Title: Flagellar hook-associated protein type 3 FlgL (flgL) in Pseudomonas aeruginosa

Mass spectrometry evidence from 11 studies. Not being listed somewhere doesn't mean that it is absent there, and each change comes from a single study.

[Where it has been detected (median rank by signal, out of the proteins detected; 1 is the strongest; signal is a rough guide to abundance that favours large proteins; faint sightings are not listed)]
• pellicle biofilm; #690 of 1800 (1 study)
• cultured cells; #1800 of 3300 (7 studies, 950 to 2600)
• cultured cells (Pseudomonas aeruginosa with Pseudomonas phage phiKZ); #1900 of 3300 (1 study)

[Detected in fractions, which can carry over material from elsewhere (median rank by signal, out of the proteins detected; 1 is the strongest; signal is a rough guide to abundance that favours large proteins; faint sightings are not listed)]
• cultured cells, extracellular vesicles; #260 of 1200 (1 study)

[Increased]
• hydrogen peroxide (2 h) vs untreated 2 h control — Pseudomonas aeruginosa clinical isolate LESB58 grown in cation-adjusted Mueller-Hinton broth — 2.6x (n=4)
• carbenicillin (4 h) vs untreated 4 h control — Pseudomonas aeruginosa clinical isolate LESB58 grown in cation-adjusted Mueller-Hinton broth — 1.9x (n=4)

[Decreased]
• analog C01 vs acetonitrile vehicle — extracellular proteins from Pseudomonas aeruginosa PA14 cultures in minimal medium — 8.3x (n=6)
• analog C01 vs 3O-C12-HSL — extracellular proteins from Pseudomonas aeruginosa PA14 cultures in minimal medium — 14x (n=6)
• oxaborole-resistant mutant 5 vs wild type — Pseudomonas aeruginosa cultured in LB medium to early stationary phase — 1.6x (n=4)
• 60 min vs 0 min after spectinomycin, in wild type — Pseudomonas aeruginosa PAO1 cells grown in LB — 2.1x (n=3)
• 24 h carbon starvation (after nitrogen starvation) vs 48 h nitrogen starvation — Pseudomonas aeruginosa UCBPP-PA14 cells in MOPS minimal medium — 3x (n=4)